Homo sapiens C1GALT1C1 C1GALT1-specific chaperone 1

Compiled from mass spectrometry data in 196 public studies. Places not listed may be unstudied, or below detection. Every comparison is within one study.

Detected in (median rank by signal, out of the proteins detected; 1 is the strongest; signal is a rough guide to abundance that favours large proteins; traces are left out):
  seminal plasma | no. 440 of 780 (1 study)
  osteoblasts | no. 1400 of 7100 (1 study)
  semen | no. 840 of 1800 (1 study)
  blastocyst | no. 1700 of 5800 (1 study)
  tear fluid | no. 1100 of 2400 (5 studies, 500 to 1600)
  bone marrow mesenchymal stem cells | no. 2000 of 7100 (1 study)
  foreskin fibroblasts | no. 2400 of 9000 (1 study)
  iPSC-derived astrocytes | no. 2300 of 6900 (2 studies, 750 to 3800)
  fibroblasts | no. 2400 of 7200 (2 studies, 1900 to 2900)
  sputum | no. 1300 of 2000 (1 study)
  fibroblasts (Homo sapiens with Human betaherpesvirus 5) | no. 2600 of 6900 (1 study)
  TT cells | no. 2900 of 8100 (1 study)
  Calu-3 cells | no. 2800 of 7400 (2 studies, 2000 to 3700)
  pleura | no. 2600 of 5500 (1 study)
  LM2 cells | no. 2900 of 7100 (1 study)
  Caco-2 cells (Homo sapiens with Severe acute respiratory syndrome coronavirus 2) | no. 3100 of 7400 (1 study)
  BT-549 cells | no. 3200 of 7200 (2 studies, 2700 to 3700)
  Caco-2 cells | no. 3200 of 7400 (1 study)
  Calu-3 cells (Homo sapiens with Severe acute respiratory syndrome coronavirus 2) | no. 3300 of 7400 (3 studies, 2300 to 3600)
  osteosarcoma cells | no. 3300 of 7100 (1 study)
  BT-20 cells | no. 3500 of 8100 (1 study)
  pancreatic tumor epithelium | no. 2200 of 3200 (1 study)
  OV231 cells | no. 3300 of 7200 (1 study)
  EA.hy926 cells | no. 3500 of 7900 (2 studies, 2800 to 4300)
  CD4+ T cells | no. 3500 of 7700 (1 study)
  HepG2 cells | no. 3400 of 7200 (11 studies, middle half 3000 to 4200)
  KM12SM cells | no. 3300 of 6700 (1 study)
  SNU-423 cells | no. 3300 of 6600 (1 study)
  hTERT RPE-1 cells | no. 3500 of 7100 (1 study)
  KM12 cells | no. 3400 of 6700 (1 study)
  kidney | no. 3400 of 6400 (1 study)
  sperm | no. 3000 of 5000 (3 studies, 2400 to 3300)
  MDA-MB-468 cells | no. 4400 of 11000 (1 study)
  A549-ACE2 cells | no. 3400 of 6300 (1 study)
  A549-ACE2 cells (Homo sapiens with Severe acute respiratory syndrome coronavirus 2) | no. 3400 of 6300 (1 study)
  MDA-MB-231 cells | no. 3900 of 8500 (6 studies, 3200 to 5900)
  hepatic stellate cells | no. 3500 of 6400 (1 study)
  embryonic stem cells | no. 3900 of 8100 (4 studies, 2300 to 6200)
  kidney tubular epithelial cells | no. 4200 of 9200 (1 study)
  cholangiocytes | no. 3800 of 7500 (1 study)
  Flp-In T-REx 293 cells | no. 4100 of 8300 (1 study)
  craniopharyngioma | no. 3200 of 5300 (1 study)
  jejunal enteroids | no. 3700 of 6700 (1 study)
  cerebral organoids | no. 4000 of 7800 (1 study)
  2-cell embryo | no. 3500 of 6100 (1 study)
  gastric cancer cell lines | no. 3900 of 7500 (1 study)
  U2OS cells | no. 3900 of 7300 (4 studies, 2900 to 5400)
  Hs 578T cells | no. 3400 of 5500 (1 study)
  MCF7 cells | no. 3800 of 6900 (3 studies, 3700 to 5800)
  KM12C cells | no. 3800 of 6800 (1 study)
  HAP1 cells | no. 4200 of 8300 (2 studies, 2300 to 6200)
  soleus muscle | no. 3600 of 5800 (1 study)
  induced hepatocytes | no. 3600 of 5900 (1 study)
  jejunal enterocytes | no. 3700 of 6200 (1 study)
  embryoid bodies | no. 4600 of 9500 (1 study)
  prostate cancer organoids | no. 4000 of 7100 (1 study)
  SW620 cells | no. 3900 of 6800 (3 studies, 2800 to 5200)
  H441 cells | no. 4100 of 7600 (1 study)
  dermal fibroblasts | no. 3600 of 5900 (5 studies, 3300 to 4400)
  head and neck squamous cell carcinoma tumor | no. 4600 of 9200 (1 study)
  HPAC cells | no. 3700 of 6100 (1 study)
  mesangial cells | no. 4000 of 6800 (1 study)
  germinal vesicle oocytes | no. 3700 of 6000 (1 study)
  valve interstitial cells | no. 4200 of 7600 (1 study)
  dermal microvascular endothelial cells | no. 3900 of 6500 (1 study)
  LS1034 cells | no. 4300 of 7900 (1 study)
  N/TERT-1 keratinocytes | no. 4100 of 6900 (1 study)
  giant cell tumor of bone cells | no. 4100 of 7000 (1 study)
  MM.1S cells | no. 4500 of 8300 (1 study)
  NCI-H1568 cells | no. 4200 of 7200 (1 study)
  synovial membrane | no. 4200 of 7000 (1 study)
  T47D cells | no. 4200 of 6900 (1 study)
  ovarian tumor | no. 4800 of 8900 (1 study)
  T cells | no. 3700 of 5400 (1 study)
  intestinal organoid monolayers (Homo sapiens with microbial community) | no. 4000 of 6300 (1 study)
  liver metastasis | no. 4300 of 7000 (1 study)
  induced pluripotent stem cells | no. 4500 of 7800 (9 studies, middle half 3900 to 4800)
  Ishikawa cells | no. 4300 of 6800 (1 study)
  SW480 cells | no. 4700 of 8200 (4 studies, 3400 to 6100)
  D283 Med cells | no. 5100 of 9600 (1 study)
  PEO1 cells | no. 4200 of 6300 (1 study)
  K029A cells | no. 4300 of 6600 (1 study)
  LS174T cells | no. 4100 of 6000 (1 study)
  MFM223 and MDA-MB-231 cells | no. 4400 of 6900 (1 study)
  A549 cells (Homo sapiens with Influenza A virus) | no. 5000 of 8800 (2 studies, 4700 to 5300)
  OVCAR-3 cells | no. 4900 of 8700 (2 studies, 3700 to 6200)
  SH-SY5Y cells | no. 5100 of 9400 (1 study)
  Huh7 cells (Homo sapiens with MERS coronavirus) | no. 4400 of 6900 (1 study)
  A549 cells | no. 4800 of 8000 (7 studies, 4500 to 5400)
  pericytes (Homo sapiens with Human immunodeficiency virus 1 with Severe acute respiratory syndrome coronavirus 2) | no. 4300 of 6500 (1 study)
  HT-1080 cells | no. 4900 of 8200 (1 study)
  SU.86.86 cells | no. 4800 of 7900 (1 study)
  MIA PaCa-2 cells | no. 4600 of 7000 (1 study)
  pancreatic islets | no. 4600 of 6900 (1 study)
  lentoid bodies | no. 5200 of 8700 (1 study)
  pericytes (Homo sapiens with Severe acute respiratory syndrome coronavirus 2) | no. 4500 of 6500 (1 study)
  Huh7 cells | no. 4800 of 7500 (6 studies, 2300 to 6900)
  ARPE-19 cells | no. 5100 of 8300 (1 study)
  A549-hACE2 cells | no. 4600 of 6700 (1 study)
  HEK293T cells | no. 5500 of 9600 (3 studies, 4800 to 6300)
  A549-hACE2 cells (Homo sapiens with Severe acute respiratory syndrome coronavirus 2) | no. 4600 of 6700 (1 study)
  trophectoderm-like cells | no. 5200 of 8600 (1 study)
  colorectal tumor | no. 5700 of 10000 (1 study)
  THP-1 macrophages (Homo sapiens with Vaccinia virus) | no. 4800 of 7200 (1 study)
  COR-L24 cells | no. 5300 of 8500 (1 study)
  THP-1 macrophages | no. 4800 of 7100 (1 study)
  IMR-90 cells | no. 5000 of 7500 (1 study)
  HEK293 cells | no. 5400 of 8400 (4 studies, 5100 to 5900)
  iPSC-derived cardiomyocytes | no. 6200 of 11000 (1 study)
  MV4-11 cells | no. 5100 of 7400 (1 study)
  A-498 cells | no. 5200 of 7400 (1 study)
  Huh7 cells (Homo sapiens with Severe acute respiratory syndrome coronavirus 2) | no. 5300 of 7600 (1 study)
  OCI-Ly1 cells | no. 5400 of 7900 (1 study)
  SK-MEL-2 cells | no. 5500 of 8000 (1 study)
  LS180 cells | no. 6400 of 11000 (1 study)
  HT-29 cells | no. 5900 of 9400 (2 studies, 5900 to 6000)
  SNU-C5 cells (Homo sapiens with Escherichia coli) | no. 5900 of 9100 (1 study)
  SNU-C5 cells | no. 5500 of 8000 (1 study)
  iPSC-derived dopaminergic neurons | no. 5800 of 8800 (1 study)
  NCI-H1975 cells | no. 5500 of 7900 (1 study)
  LPS141 cells | no. 5700 of 8200 (1 study)
  endothelial colony forming cells | no. 5800 of 8300 (1 study)
  HCT116 cells | no. 6000 of 8800 (4 studies, 4500 to 6900)
  T-REx-293 cells | no. 6200 of 8900 (1 study)
  Merkel cell carcinoma xenograft tumor (Homo sapiens with Mus musculus) | no. 7200 of 11000 (1 study)
  SK-MEL-28 cells | no. 7500 of 11000 (1 study)

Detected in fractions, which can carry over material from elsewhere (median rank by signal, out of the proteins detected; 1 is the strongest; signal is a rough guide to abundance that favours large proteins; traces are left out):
  colorectal cancer organoids, culture medium | no. 180 of 3700 (1 study)
  HEK293T cells, culture medium | no. 210 of 1600 (1 study)
  SHEP21N cells, membranes | no. 750 of 3200 (1 study)
  MRC-5 cells, membranes | no. 730 of 2800 (1 study)
  RPE1 cells, chromatin | no. 1300 of 4600 (1 study)
  A549 cells, early endosomes (Homo sapiens with Influenza A virus) | no. 1700 of 7400 (1 study)
  fibroblasts, organelles | no. 1800 of 6700 (1 study)
  fibroblasts, organelles (Homo sapiens with Murine respirovirus) | no. 1900 of 6700 (1 study)

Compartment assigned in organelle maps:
  Golgi apparatus | U2OS cells, iNeurons
  Golgi apparatus, including endosome and lysosome | HCC827 cells, MCF7 cells, NCI-H322 cells

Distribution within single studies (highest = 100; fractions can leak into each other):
  biliary tract cancer cell lines 100, central nervous system cancer cell lines 97, upper aerodigestive tract cancer cell lines 68, liver cancer cell lines 67, down to bone cancer cell lines 35
  BT-549 cells 100, HCC1187 cells 94, HCC70 cells 76, SK-BR-3 cells 63, down to LCC2 cells 33
  BT-549 cells 100, MDA-MB-231 cells 56, MDA-MB-468 cells 55, SUM185PE cells 50, down to HCC1599 cells 28
  TANOUE cells 100, CCRF-CEM cells 85, TALL-104 cells 84, MOLT-16 cells 78, down to Jurkat cells 22
  TT cells 100, COR-L24 cells 29, SU.86.86 cells 25, KYSE-270 cells 6
  fractions of MDA-MB-231 cells: motile vesicles 100, large extracellular vesicles 61, blebbisomes 31, small extracellular vesicles 25

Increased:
  term vs second trimester gestation [extracellular vesicles isolated from human amniotic fluid]: 2× (n=6)
  osteogenic induction for 14 days vs growth medium (day 0), mock control cells [human ASC/TERT1 adipose-derived mesenchymal stem cells carrying an empty vector]: 2.3× (n=3)
  EBV infection (4 days) vs uninfected [primary B cells isolated from human peripheral blood and cultured]: 1.5× (n=3)
  EBV infection (7 days) vs uninfected [primary B cells isolated from human peripheral blood and cultured]: 1.7× (n=3)
  EBV infection (14 days) vs uninfected [primary B cells isolated from human peripheral blood and cultured]: 2× (n=3)
  EBV infection (28 days) vs uninfected [primary B cells isolated from human peripheral blood and cultured]: 2.2× (n=3)
  differentiated glioma cells vs glioma stem-like cells [conditioned medium of patient-derived human glioblastoma cell lines MGG4, MGG6 and MGG8]: quantified only in differentiated cells (n=3)
  5 µM FRB44 vs untreated [patient-derived GNS166 glioma stem cells cultured as adherent neural stem cell cultures]: 1.7× (n=4)
  5 µM FRB56 vs untreated [patient-derived GNS166 glioma stem cells cultured as adherent neural stem cell cultures]: 1.8× (n=4)
  ATPAF1, ATPAF2 and FMC1 triple knockout vs wild type [mitoplasts from human HEK293 cells]: 1.5× (n=2)
  chronic heat stress 39 °C for 4 days vs 37 °C, Hsp90α knockout [human HEK293T cells]: 2.1× (n=3)
  MG132 (from 2 h after infection) vs no MG132, in vaccinia virus infection at 12 h [human HFFF-TERT fibroblasts]: 1.5× (n=3)
  Torin2 (24 h) vs DMSO [human HMC3 microglial cells]: 2.2× (n=3)
  day 4 of differentiation vs day 0 iPSCs [human Ff-I01 iPSCs differentiated into hepatocyte-like cells in 2D culture]: 1.5× (n=2)
  day 7 of differentiation vs day 0 iPSCs [human Ff-I01 iPSCs differentiated into hepatocyte-like cells in 2D culture]: 1.5× (n=3)
  day 13 of differentiation vs day 0 iPSCs [human Ff-I01 iPSCs differentiated into hepatocyte-like cells in 2D culture]: 1.5× (n=3)
  day 17 of differentiation vs day 0 iPSCs [human Ff-I01 iPSCs differentiated into hepatocyte-like cells in 2D culture]: 2.4× (n=2)
  day 21 of differentiation vs day 0 iPSCs [human Ff-I01 iPSCs differentiated into hepatocyte-like cells in 2D culture]: 1.7× (n=3)
  basal-out suspension culture vs Matrigel culture, both in differentiation medium for 6 days [human jejunal enteroids derived from adult stem cells]: 1.9× (n=4)
  ATP6V1E1 knockdown vs non-targeting control [lysosomes isolated by Lyso-IP from human K562 CRISPRi cells (total lysosomal extract)]: 2.2× (n=3)
  CL1-5 cell line vs CL1-0 cell line [membrane proteins from human lung adenocarcinoma cell lines]: 1.8× (n=3)
  PLXNB2 siRNA knockdown vs control siRNA, both as clusters [human MDA-MB-231 breast cancer cells]: 3× (n=3)
  palbociclib (7 days) vs DMSO, in serum-containing medium [human MDA-MB-231 breast cancer cells]: 1.4× (n=2)
  actinomycin D (18 h) vs untreated [human MDA-MB-231 breast cancer cells]: 1.6× (n=5)
  day 59 duct-like organoids vs day 13 pancreatic progenitors [pancreatic cells differentiated in vitro from human embryonic stem cell line HUES8]: 1.3× (n=3)
  palbociclib alone (enlarged) vs palbociclib plus Torin1 for 6 days [human RPE1 cells arrested in G1 with palbociclib]: 1.4× (n=3)
  differentiation for 10 days vs undifferentiated, wild type [human SH-SY5Y neuroblastoma cells]: 1.6× (n=3)
  TBXT-inhibiting DARPin D4 vs control DARPin E3_5, both with non-targeting sgRNA [human UM-Chor1 chordoma cells expressing Cas9]: 1.8× (n=3)
  TBXT-inhibiting DARPin D4 vs control DARPin E3_5, both with IGFBP3 knockout [human UM-Chor1 chordoma cells expressing Cas9]: 1.5× (n=3)

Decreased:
  22Rv1 prostate cancer cells vs benign RWPE-1 cells, both in MEM [human 22Rv1 prostate cancer cells vs human RWPE-1 benign prostate epithelial cells]: 2.4× (n=3)
  conversion into adipocyte-like cells vs non-converted fibroblasts [normal human dermal fibroblasts cultured in vitro]: 2.9× (n=6)
  embryoid body differentiation vs undifferentiated stem cells [embryoid bodies differentiated from human H9 embryonic stem cells vs human H9 embryonic stem cells]: 1.4× (n=3)
  serum starvation (0.01% FBS, 1 day) vs complete medium [proliferative early-passage human IMR90 lung fibroblasts]: 1.5× (n=3)
  Ngn2-induced neurons (18 days) vs hiPSCs [human hiPSC-derived Ngn2-induced neurons vs human hiPSCs]: 3.9× (n=2)
  day 2 vs day 0 of neuronal differentiation [H9 human embryonic stem cells differentiating into induced neurons by NGN2 induction]: 1.4× (n=2)
  day 4 vs day 0 of neuronal differentiation [H9 human embryonic stem cells differentiating into induced neurons by NGN2 induction]: 2.2× (n=2)
  day 6 vs day 0 of neuronal differentiation [H9 human embryonic stem cells differentiating into induced neurons by NGN2 induction]: 2.7× (n=2)
  day 8 vs day 0 of neuronal differentiation [H9 human embryonic stem cells differentiating into induced neurons by NGN2 induction]: 4.4× (n=2); this study has 2 more such comparisons
  day 7 of neuronal induction vs undifferentiated iPSCs [human iPSC-derived cells carrying doxycycline-inducible NGN2, cultured feeder-free]: 7.9× (n=3)
  day 14 of neuronal induction vs undifferentiated iPSCs [human iPSC-derived cells carrying doxycycline-inducible NGN2, cultured feeder-free]: 4.8× (n=3)
  iPSC-derived endothelial cells (day 21) vs undifferentiated iPSCs [human iPSC-derived endothelial cells vs human induced pluripotent stem cells]: 2.4× (n=3)
  passage 0 vs day 17 of differentiation [human induced pluripotent stem cells differentiated into keratinocytes in culture]: 1.6× (n=5)
  TGF-β1 (72 h) vs untreated [culture medium of human kidney PDGFRβ+ mesenchymal cells]: 1.4× (n=3)
  differentiation day 1 (24 h) vs proliferating myoblasts (day -1) [immortalized human KM155C25 skeletal muscle satellite cells]: 1.9× (n=3)
  differentiation day 2 (48 h) vs proliferating myoblasts (day -1) [immortalized human KM155C25 skeletal muscle satellite cells]: 2.1× (n=3)
  differentiation day 3 (72 h) vs proliferating myoblasts (day -1) [immortalized human KM155C25 skeletal muscle satellite cells]: 1.9× (n=3)
  differentiation day 4 (96 h) vs proliferating myoblasts (day -1) [immortalized human KM155C25 skeletal muscle satellite cells]: 1.6× (n=3)
  large cell neuroendocrine carcinoma vs adenocarcinoma [early-stage non-small cell lung cancer tumours]: 1.4× (n=10)
  TR-57 (150 nM, 48 h) vs DMSO vehicle [human MDA-MB-231 triple-negative breast cancer cells]: 1.8× (n=11)
  radioresistant OE33R vs parental radiosensitive OE33P [human OE33 oesophageal adenocarcinoma cells]: 1.9× (n=4)
  day 8 vs day 0 of neuronal induction, 2D culture [human ReNcell neural stem cells differentiated into neurons]: 1.4× (n=2)
  temozolomide for 6 days vs untreated [human U251 glioblastoma cells under continuous temozolomide treatment]: 1.6× (n=5)

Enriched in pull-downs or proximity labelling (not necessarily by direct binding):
  wild-type iRhom2-3xHA pull-down vs GFP control [anti-HA immunoprecipitates from human HEK293 cells stably expressing GFP or HA-tagged mouse iRhom2]: 2.4× (n=3)
  EMC1-myc (Bpa variants) pull-down vs empty vector control [anti-myc pull-downs from human HEK293T cells]: quantified only in EMC1-myc Bpa (n=4)

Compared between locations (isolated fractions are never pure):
  late vs early endosomes, infected without amphotericin B [Homo sapiens A549 cells]: 2.2× lower (n=3)
  membrane/organelle fraction vs cytosol, resting cells [Homo sapiens CD4+ T cells]: 4.8× higher (n=3)
  nuclear vs cytoplasmic fraction, mock-infected [Homo sapiens foreskin fibroblasts]: 3.6× higher (n=3)
  MoVes vs small EVs [extracellular vesicles from human MDA-MB-231 breast cancer cells]: 4.2× higher (n=3)
  ductal organoids vs exocrine tissue [Homo sapiens]: quantified only in Ductal organoids (n=2)